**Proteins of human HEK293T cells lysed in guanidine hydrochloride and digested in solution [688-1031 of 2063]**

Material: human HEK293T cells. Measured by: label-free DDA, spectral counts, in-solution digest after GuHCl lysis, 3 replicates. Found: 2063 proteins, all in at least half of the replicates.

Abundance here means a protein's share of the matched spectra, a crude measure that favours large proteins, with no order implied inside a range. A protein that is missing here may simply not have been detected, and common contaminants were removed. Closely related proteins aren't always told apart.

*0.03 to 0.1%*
ACADM (Medium-chain specific acyl-CoA dehydrogenase, mitochondrial) [P11310]; ACP1 (Low molecular weight phosphotyrosine protein phosphatase) [P24666]; ACSL3 (Fatty acid CoA ligase Acsl3) [O95573]; ACTR1A (Alpha-centractin) [P61163]; AK1 (Adenylate kinase isoenzyme 1) [P00568]; AKR1B1 (Aldo-keto reductase family 1 member B1) [P15121]; ALDH1B1 (Aldehyde dehydrogenase X, mitochondrial) [P30837]; ATAD3A (ATPase family AAA domain-containing protein 3A) [Q9NVI7]; ATP1B3 (Sodium/potassium-transporting ATPase subunit beta-3) [P54709]; ATP2A2 (Sarcoplasmic/endoplasmic reticulum calcium ATPase 2) [P16615]; ATP6V1B2 (V-type proton ATPase subunit B, brain isoform) [P21281]; BCCIP (BRCA2 and CDKN1A-interacting protein) [Q9P287]; BOLA2 (BolA-like protein 2) [Q9H3K6]; BYSL (Bystin) [Q13895]; BZW1 (eIF5-mimic protein 2) [Q7L1Q6]; BZW2 (eIF5-mimic protein 1) [Q9Y6E2]; C1QBP (Complement component 1 Q subcomponent-binding protein, mitochondrial) [Q07021]; CAST (Calpastatin) [P20810]; CBX5 (Chromobox protein homolog 5) [P45973]; CDC42 (Cell division control protein 42 homolog) [P60953]; CDC73 (Parafibromin) [Q6P1J9]; CDK1 (Cyclin-dependent kinase 1) [P06493]; CFL2 (Cofilin-2) [Q9Y281]; CHMP2B (Charged multivesicular body protein 2b) [Q9UQN3]; CHTOP (Chromatin target of PRMT1 protein) [Q9Y3Y2].
CLINT1 (Clathrin interactor 1) [Q14677]; CLTA (Clathrin light chain A) [P09496]; COPE (Coatomer subunit epsilon) [O14579]; COX4I1 (Cytochrome c oxidase subunit 4 isoform 1, mitochondrial) [P13073]; COX5A (Cytochrome c oxidase subunit 5A, mitochondrial) [P20674]; COX5B (Cytochrome c oxidase subunit 5B, mitochondrial) [P10606]; CSRP2 (Cysteine and glycine-rich protein 2) [Q16527]; CTPS1 (CTP synthase 1) [P17812]; DARS1 (Aspartate--tRNA ligase, cytoplasmic) [P14868]; DCP1A (mRNA-decapping enzyme 1A) [Q9NPI6]; DCTPP1 (dCTP pyrophosphatase 1) [Q9H773]; DDB1 (DNA damage-binding protein 1) [Q16531]; DDX27 (Probable ATP-dependent RNA helicase DDX27) [Q96GQ7]; DDX42 (ATP-dependent RNA helicase DDX42) [Q86XP3]; DDX54 (ATP-dependent RNA helicase DDX54) [Q8TDD1]; DIAPH1 (Protein diaphanous homolog 1) [O60610]; DIS3 (Exosome complex exonuclease RRP44) [Q9Y2L1]; DKC1 (H/ACA ribonucleoprotein complex subunit DKC1) [O60832]; DLAT (Dihydrolipoyllysine-residue acetyltransferase component of pyruvate dehydrogenase complex, mitochondrial) [P10515]; DNAJA2 (DnaJ homolog subfamily A member 2) [O60884]; DNAJC9 (DnaJ homolog subfamily C member 9) [Q8WXX5]; DPY30 (Protein dpy-30 homolog) [Q9C005]; DPYSL2 (Dihydropyrimidinase-related protein 2) [Q16555]; DSTN (Destrin) [P60981]; DYNC1I2 (Cytoplasmic dynein 1 intermediate chain 2) [Q13409].
DYNLL1 (Dynein light chain 1, cytoplasmic) [P63167]; EDC3 (Enhancer of mRNA-decapping protein 3) [Q96F86]; EDF1 (Endothelial differentiation-related factor 1) [O60869]; EIF3H (Eukaryotic translation initiation factor 3 subunit H) [O15372]; ELAC2 (Zinc phosphodiesterase ELAC protein 2) [Q9BQ52]; ELOB (Elongin-B) [Q15370]; ENSA (Alpha-endosulfine) [O43768]; EPB41L2 (Band 4.1-like protein 2) [O43491]; FABP5 (Fatty acid-binding protein 5) [Q01469]; FAM136A (Protein FAM136A) [Q96C01]; FAM50A (Protein FAM50A) [Q14320]; FARSA (Phenylalanine--tRNA ligase alpha subunit) [Q9Y285]; FH (Fumarate hydratase, mitochondrial) [P07954]; FXR1 (RNA-binding protein FXR1) [P51114]; GTPBP4 (GTP-binding protein 4) [Q9BZE4]; H1-10 (Histone H1.10) [Q92522]; H2AZ1 (Histone H2A.Z) [P0C0S5]; HADHB (Trifunctional enzyme subunit beta, mitochondrial) [P55084]; HECTD1 (E3 ubiquitin-protein ligase HECTD1) [Q9ULT8]; HMGCS1 (Hydroxymethylglutaryl-CoA synthase, cytoplasmic) [Q01581]; HNRNPH2 (Heterogeneous nuclear ribonucleoprotein H2) [P55795]; IDH3A (Isocitrate dehydrogenase [NAD] subunit alpha, mitochondrial) [P50213]; IGF2BP2 (Insulin-like growth factor 2 mRNA-binding protein 2) [Q9Y6M1]; ILKAP (Integrin-linked kinase-associated serine/threonine phosphatase 2C) [Q9H0C8]; JPT2 (Jupiter microtubule associated homolog 2) [Q9H910].
KCTD12 (BTB/POZ domain-containing protein KCTD12) [Q96CX2]; KIF11 (Kinesin-like protein KIF11) [P52732]; KIF2A (Kinesin-like protein KIF2A) [O00139]; LETM1 (Mitochondrial proton/calcium exchanger protein) [O95202]; LIMA1 (LIM domain and actin-binding protein 1) [Q9UHB6]; LTV1 (Protein LTV1 homolog) [Q96GA3]; LUC7L3 (Luc7-like protein 3) [O95232]; MANF (Mesencephalic astrocyte-derived neurotrophic factor) [P55145]; MAT2A (S-adenosylmethionine synthase isoform type-2) [P31153]; MBD3 (Methyl-CpG-binding domain protein 3) [O95983]; MCMBP (Mini-chromosome maintenance complex-binding protein) [Q9BTE3]; MIF (Macrophage migration inhibitory factor) [P14174]; MRPS31 (Small ribosomal subunit protein mS31) [Q92665]; MSH2 (DNA mismatch repair protein Msh2) [P43246]; MTHFD1L (Monofunctional C1-tetrahydrofolate synthase, mitochondrial) [Q6UB35]; MTHFD2 (Bifunctional methylenetetrahydrofolate dehydrogenase/cyclohydrolase, mitochondrial) [P13995]; MTPN (Myotrophin) [P58546]; MTREX (Exosome RNA helicase MTR4) [P42285]; MYL12B (Myosin regulatory light chain 12B) [O14950]; NANS (N-acetylneuraminate-9-phosphate synthase) [Q9NR45]; NAP1L4 (Nucleosome assembly protein 1-like 4) [Q99733]; NCAPD2 (Condensin complex subunit 1) [Q15021]; NDUFA8 (NADH dehydrogenase [ubiquinone] 1 alpha subcomplex subunit 8) [P51970]; NHP2 (H/ACA ribonucleoprotein complex subunit 2) [Q9NX24]; NIFK (MKI67 FHA domain-interacting nucleolar phosphoprotein) [Q9BYG3].
NSF (Vesicle-fusing ATPase) [P46459]; NT5DC1 (5'-nucleotidase domain-containing protein 1) [Q5TFE4]; NUCB2 (Nucleobindin-2) [P80303]; NUP214 (Nuclear pore complex protein Nup214) [P35658]; PABPN1 (Polyadenylate-binding protein 2) [Q86U42]; PAF1 (RNA polymerase II-associated factor 1 homolog) [Q8N7H5]; PAK2 (Serine/threonine-protein kinase PAK 2) [Q13177]; PCNP (PEST proteolytic signal-containing nuclear protein) [Q8WW12]; PDAP1 (28 kDa heat- and acid-stable phosphoprotein) [Q13442]; PEPD (Xaa-Pro dipeptidase) [P12955]; PFDN2 (Prefoldin subunit 2) [Q9UHV9]; PFDN5 (Prefoldin subunit 5) [Q99471]; PFDN6 (Prefoldin subunit 6) [O15212]; PGM1 (Phosphoglucomutase-1) [P36871]; PHF6 (PHD finger protein 6) [Q8IWS0]; PIN1 (Peptidyl-prolyl cis-trans isomerase NIMA-interacting 1) [Q13526]; PIN4 (Peptidyl-prolyl cis-trans isomerase NIMA-interacting 4) [Q9Y237]; PKN2 (Serine/threonine-protein kinase N2) [Q16513]; PLS1 (Plastin-1) [Q14651]; POLA1 (DNA polymerase alpha catalytic subunit) [P09884]; PPIF (Peptidyl-prolyl cis-trans isomerase F, mitochondrial) [P30405]; PPP5C (Serine/threonine-protein phosphatase 5) [P53041]; PQBP1 (Polyglutamine-binding protein 1) [O60828]; PRDX3 (Thioredoxin-dependent peroxide reductase, mitochondrial) [P30048]; PRDX4 (Peroxiredoxin-4) [Q13162].
PSMA2 (Proteasome subunit alpha type-2) [P25787]; PSMA5 (Proteasome subunit alpha type-5) [P28066]; PSMB7 (Proteasome subunit beta type-7) [Q99436]; PSMD11 (26S proteasome non-ATPase regulatory subunit 11) [O00231]; PSMD12 (26S proteasome non-ATPase regulatory subunit 12) [O00232]; PSMD6 (26S proteasome non-ATPase regulatory subunit 6) [Q15008]; QARS1 (Glutamine--tRNA ligase) [P47897]; RAB1A (Ras-related protein Rab-1A) [P62820]; RAB1B (Ras-related protein Rab-1B) [Q9H0U4]; RAE1 (mRNA export factor RAE1) [P78406]; RALY (RNA-binding protein Raly) [Q9UKM9]; RAP1GDS1 (Rap1 GTPase-GDP dissociation stimulator 1) [P52306]; RBM17 (Splicing factor 45) [Q96I25]; RBM22 (Pre-mRNA-splicing factor RBM22) [Q9NW64]; RBM25 (RNA-binding protein 25) [P49756]; RBM26 (RNA-binding protein 26) [Q5T8P6]; RBM28 (RNA-binding protein 28) [Q9NW13]; RBM8A (RNA-binding protein 8A) [Q9Y5S9]; RIF1 (Telomere-associated protein RIF1) [Q5UIP0]; RNPS1 (RNA-binding protein with serine-rich domain 1) [Q15287]; RPA1 (Replication protein A 70 kDa DNA-binding subunit) [P27694]; RPAP3 (RNA polymerase II-associated protein 3) [Q9H6T3]; RPL11 (Large ribosomal subunit protein uL5) [P62913]; RPL18 (Large ribosomal subunit protein eL18) [Q07020]; RPL22 (Large ribosomal subunit protein eL22) [P35268].
RPL29 (Large ribosomal subunit protein eL29) [P47914]; RPL34 (Large ribosomal subunit protein eL34) [P49207]; RPL38 (Large ribosomal subunit protein eL38) [P63173]; RPLP1 (Large ribosomal subunit protein P1) [P05386]; RPS26 (Small ribosomal subunit protein eS26) [P62854]; RPS28 (Small ribosomal subunit protein eS28) [P62857]; RRM1 (Ribonucleoside-diphosphate reductase large subunit) [P23921]; RRP12 (RRP12-like protein) [Q5JTH9]; RRP1B (Ribosomal RNA processing protein 1 homolog B) [Q14684]; RRP9 (U3 small nucleolar RNA-interacting protein 2) [O43818]; SART3 (Spliceosome associated factor 3, U4/U6 recycling protein) [Q15020]; SBDS (Ribosome maturation protein SBDS) [Q9Y3A5]; SDHB (Succinate dehydrogenase [ubiquinone] iron-sulfur subunit, mitochondrial) [P21912]; SEC22B (Vesicle-trafficking protein SEC22b) [O75396]; SEC31A (Protein transport protein Sec31A) [O94979]; SEPTIN11 (Septin-11) [Q9NVA2]; SEPTIN2 (Septin-2) [Q15019]; SEPTIN7 (Septin-7) [Q16181]; SLC25A13 (Electrogenic aspartate/glutamate antiporter SLC25A13, mitochondrial) [Q9UJS0]; SMARCE1 (SWI/SNF-related matrix-associated actin-dependent regulator of chromatin subfamily E member 1) [Q969G3]; SNRPB (Small nuclear ribonucleoprotein-associated proteins B and B') [P14678]; SNU13 (NHP2-like protein 1) [P55769]; SNX3 (Sorting nexin-3) [O60493]; SORD (Sorbitol dehydrogenase) [Q00796]; SPAG9 (C-Jun-amino-terminal kinase-interacting protein 4) [O60271].
SPART (Spartin) [Q8N0X7]; SRP9 (Signal recognition particle 9 kDa protein) [P49458]; SRSF10 (Serine/arginine-rich splicing factor 10) [O75494]; SRSF2 (Serine/arginine-rich splicing factor 2) [Q01130]; SUMO2 (Small ubiquitin-related modifier 2) [P61956]; SUPT5H (Transcription elongation factor SPT5) [O00267]; SYAP1 (Synapse-associated protein 1) [Q96A49]; TAF15 (TATA-binding protein-associated factor 2N) [Q92804]; TALDO1 (Transaldolase) [P37837]; TBC1D4 (TBC1 domain family member 4) [O60343]; TES (Testin) [Q9UGI8]; TFG (Protein TFG) [Q92734]; TFRC (Transferrin receptor protein 1) [P02786]; TIMM13 (Mitochondrial import inner membrane translocase subunit Tim13) [Q9Y5L4]; TMA7 (Translation machinery-associated protein 7) [Q9Y2S6]; TP53 (Cellular tumor antigen p53) [P04637]; TPD52 (Tumor protein D52) [P55327]; TPD52L2 (Tumor protein D54) [O43399]; TTC4 (Tetratricopeptide repeat protein 4) [O95801]; TXNRD1 (Thioredoxin reductase 1, cytoplasmic) [Q16881]; U2SURP (U2 snRNP-associated SURP motif-containing protein) [O15042]; UBE2N (Ubiquitin-conjugating enzyme E2 N) [P61088]; UBE2O ((E3-independent) E2 ubiquitin-conjugating enzyme) [Q9C0C9]; UBR5 (E3 ubiquitin-protein ligase UBR5) [O95071]; UCHL3 (Ubiquitin carboxyl-terminal hydrolase isozyme L3) [P15374].
UHRF1 (E3 ubiquitin-protein ligase UHRF1) [Q96T88]; UQCRH (Cytochrome b-c1 complex subunit 6, mitochondrial) [P07919]; USO1 (General vesicular transport factor p115) [O60763]; USP10 (Ubiquitin carboxyl-terminal hydrolase 10) [Q14694]; VAPB (Vesicle-associated membrane protein-associated protein B/C) [O95292]; VRK1 (Serine/threonine-protein kinase VRK1) [Q99986]; WBP11 (WW domain-binding protein 11) [Q9Y2W2]; YTHDF3 (YTH domain-containing family protein 3) [Q7Z739]; YWHAH (14-3-3 protein eta) [Q04917]; YY1 (Transcriptional repressor protein YY1) [P25490]; ZC3H14 (Zinc finger CCCH domain-containing protein 14) [Q6PJT7]; ZNF326 (DBIRD complex subunit ZNF326) [Q5BKZ1]; ZYX (Zyxin) [Q15942].

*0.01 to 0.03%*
AARS2 (Alanine--tRNA ligase, mitochondrial) [Q5JTZ9]; ACTR2 (Actin-related protein 2) [P61160]; ACTR3 (Actin-related protein 3) [P61158]; ADSL (Adenylosuccinate lyase) [P30566]; AHNAK (Neuroblast differentiation-associated protein AHNAK) [Q09666]; AIMP2 (Aminoacyl tRNA synthase complex-interacting multifunctional protein 2) [Q13155]; ANKRD17 (Ankyrin repeat domain-containing protein 17) [O75179]; ANXA11 (Annexin A11) [P50995]; AP3D1 (AP-3 complex subunit delta-1) [O14617]; ATP5F1D (ATP synthase F(1) complex subunit delta, mitochondrial) [P30049]; ATP5PF (ATP synthase peripheral stalk subunit F6, mitochondrial) [P18859]; ATP6V1A (V-type proton ATPase catalytic subunit A) [P38606]; BRD2 (Bromodomain-containing protein 2) [P25440]; BUB3 (Mitotic checkpoint protein BUB3) [O43684]; CAPNS1 (Calpain small subunit 1) [P04632].
CCDC86 (Coiled-coil domain-containing protein 86) [Q9H6F5]; CD2BP2 (CD2 antigen cytoplasmic tail-binding protein 2) [O95400]; CEP170 (Centrosomal protein of 170 kDa) [Q5SW79]; CHCHD3 (MICOS complex subunit MIC19) [Q9NX63]; CIRBP (Cold-inducible RNA-binding protein) [Q14011]; COPG2 (Coatomer subunit gamma-2) [Q9UBF2]; COPS3 (COP9 signalosome complex subunit 3) [Q9UNS2]; COX6B1 (Cytochrome c oxidase subunit 6B1) [P14854]; CPNE1 (Copine-1) [Q99829]; CPOX (Oxygen-dependent coproporphyrinogen-III oxidase, mitochondrial) [P36551]; DAZAP1 (DAZ-associated protein 1) [Q96EP5]; DDTL (D-dopachrome decarboxylase-like protein) [A6NHG4]; DDX23 (Probable ATP-dependent RNA helicase DDX23) [Q9BUQ8]; DLST (Dihydrolipoyllysine-residue succinyltransferase component of 2-oxoglutarate dehydrogenase complex, mitochondrial) [P36957]; DNM2 (Dynamin-2) [P50570].
DNPH1 (5-hydroxymethyl-dUMP N-hydrolase) [O43598]; EIF1 (Eukaryotic translation initiation factor 1) [P41567]; EIF2A (Eukaryotic translation initiation factor 2A) [Q9BY44]; EIF3F (Eukaryotic translation initiation factor 3 subunit F) [O00303]; EIF3K (Eukaryotic translation initiation factor 3 subunit K) [Q9UBQ5]; ELOC (Elongin-C) [Q15369]; ESYT1 (Extended synaptotagmin-1) [Q9BSJ8]; EXOSC10 (Exosome complex component 10) [Q01780]; EXOSC6 (Exosome complex component MTR3) [Q5RKV6]; FAM98B (Protein FAM98B) [Q52LJ0]; FKBP8 (Peptidyl-prolyl cis-trans isomerase FKBP8) [Q14318]; FXR2 (RNA-binding protein FXR2) [P51116]; GLA (Alpha-galactosidase A) [P06280]; GNB1 (Guanine nucleotide-binding protein G(I)/G(S)/G(T) subunit beta-1) [P62873]; H2AC25 (Histone H2A type 3) [Q7L7L0].
H2AX (Histone H2AX) [P16104]; HDAC1 (Histone deacetylase 1) [Q13547]; HEATR1 (HEAT repeat-containing protein 1) [Q9H583]; HMBS (Porphobilinogen deaminase) [P08397]; HSBP1 (Heat shock factor-binding protein 1) [O75506]; IARS1 (Isoleucine--tRNA ligase, cytoplasmic) [P41252]; JPT1 (Jupiter microtubule associated homolog 1) [Q9UK76]; LIG1 (DNA ligase 1) [P18858]; LIG3 (DNA ligase 3) [P49916]; LRRFIP1 (Leucine-rich repeat flightless-interacting protein 1) [Q32MZ4]; MCTS1 (Malignant T-cell-amplified sequence 1) [Q9ULC4]; MPHOSPH10 (U3 small nucleolar ribonucleoprotein protein MPP10) [O00566]; MRE11 (Double-strand break repair protein MRE11) [P49959]; MRPL14 (Large ribosomal subunit protein uL14m) [Q6P1L8]; NAA50 (N-alpha-acetyltransferase 50) [Q9GZZ1].
NAMPT (Nicotinamide phosphoribosyltransferase) [P43490]; NAT10 (RNA cytidine acetyltransferase) [Q9H0A0]; NAXE (NAD(P)H-hydrate epimerase) [Q8NCW5]; NDUFS3 (NADH dehydrogenase [ubiquinone] iron-sulfur protein 3, mitochondrial) [O75489]; NDUFV2 (NADH dehydrogenase [ubiquinone] flavoprotein 2, mitochondrial) [P19404]; NKRF (NF-kappa-B-repressing factor) [O15226]; NOP16 (Nucleolar protein 16) [Q9Y3C1]; NOSIP (Nitric oxide synthase-interacting protein) [Q9Y314]; NUDT21 (Cleavage and polyadenylation specificity factor subunit 5) [O43809]; NUTF2 (Nuclear transport factor 2) [P61970]; NVL (Nuclear valosin-containing protein-like) [O15381]; PEX19 (Peroxisomal biogenesis factor 19) [P40855]; PFKM (ATP-dependent 6-phosphofructokinase, muscle type) [P08237]; PGP (Glycerol-3-phosphate phosphatase) [A6NDG6]; PITRM1 (Presequence protease, mitochondrial) [Q5JRX3].
PPIL1 (Peptidyl-prolyl cis-trans isomerase-like 1) [Q9Y3C6]; PRKAR2A (cAMP-dependent protein kinase type II-alpha regulatory subunit) [P13861]; PRPF4 (U4/U6 small nuclear ribonucleoprotein Prp4) [O43172]; PRPF40A (Pre-mRNA-processing factor 40 homolog A) [O75400]; PRRC2A (Protein PRRC2A) [P48634]; PSMD10 (26S proteasome non-ATPase regulatory subunit 10) [O75832]; PSMD7 (26S proteasome non-ATPase regulatory subunit 7) [P51665]; QKI (KH domain-containing RNA-binding protein QKI) [Q96PU8]; RAB35 (Ras-related protein Rab-35) [Q15286]; RAB3GAP1 (Rab3 GTPase-activating protein catalytic subunit) [Q15042]; RAC1 (Ras-related C3 botulinum toxin substrate 1) [P63000]; RAD21 (Double-strand-break repair protein rad21 homolog) [O60216]; RAD23A (UV excision repair protein RAD23 homolog A) [P54725]; RBM12 (RNA-binding protein 12) [Q9NTZ6]; RFC4 (Replication factor C subunit 4) [P35249].
RNF2 (E3 ubiquitin-protein ligase RING2) [Q99496]; RNF40 (E3 ubiquitin-protein ligase BRE1B) [O75150]; RPA2 (Replication protein A 32 kDa subunit) [P15927]; RPE (Ribulose-phosphate 3-epimerase) [Q96AT9]; RPRD2 (Regulation of nuclear pre-mRNA domain-containing protein 2) [Q5VT52]; RPS29 (Small ribosomal subunit protein uS14) [P62273]; RRS1 (Ribosome biogenesis regulatory protein homolog) [Q15050]; S100A11 (Protein S100-A11) [P31949]; SF3A2 (Splicing factor 3A subunit 2) [Q15428]; SF3B5 (Splicing factor 3B subunit 5) [Q9BWJ5]; SF3B6 (Splicing factor 3B subunit 6) [Q9Y3B4]; SH3GL1 (Endophilin-A2) [Q99961]; SLIRP (SRA stem-loop-interacting RNA-binding protein, mitochondrial) [Q9GZT3]; SMARCA4 (SWI/SNF-related matrix-associated actin-dependent regulator of chromatin subfamily A member 4) [P51532]; SNRPC (U1 small nuclear ribonucleoprotein C) [P09234].
SNRPD1 (Small nuclear ribonucleoprotein Sm D1) [P62314]; SNRPGP15 (Putative small nuclear ribonucleoprotein G-like protein 15) [A8MWD9]; SNX12 (Sorting nexin-12) [Q9UMY4]; SNX5 (Sorting nexin-5) [Q9Y5X3]; SRP54 (Signal recognition particle subunit SRP54) [P61011]; SRP68 (Signal recognition particle subunit SRP68) [Q9UHB9]; SUCLG2 (Succinate--CoA ligase [GDP-forming] subunit beta, mitochondrial) [Q96I99]; SUMO1 (Small ubiquitin-related modifier 1) [P63165]; TBCB (Tubulin-folding cofactor B) [Q99426]; TIMM8A (Mitochondrial import inner membrane translocase subunit Tim8 A) [O60220]; TOR1AIP1 (Torsin-1A-interacting protein 1) [Q5JTV8]; TRMT112 (Multifunctional methyltransferase subunit TRM112-like protein) [Q9UI30]; TTLL12 (Tubulin--tyrosine ligase-like protein 12) [Q14166]; TXLNG (Gamma-taxilin) [Q9NUQ3]; TXNDC17 (Thioredoxin domain-containing protein 17) [Q9BRA2].
UBE2D3 (Ubiquitin-conjugating enzyme E2 D3) [P61077]; UBL4A (Ubiquitin-like protein 4A) [P11441]; UBTF (Nucleolar transcription factor 1) [P17480]; UQCRB (Cytochrome b-c1 complex subunit 7) [P14927]; UROD (Uroporphyrinogen decarboxylase) [P06132]; VPS35 (Vacuolar protein sorting-associated protein 35) [Q96QK1]; WASHC2A (WASH complex subunit 2A) [Q641Q2]; WDR1 (WD repeat-containing protein 1) [O75083]; YAP1 (Transcriptional coactivator YAP1) [P46937]; ZFR (Zinc finger RNA-binding protein) [Q96KR1]; ZW10 (Centromere/kinetochore protein zw10 homolog) [O43264].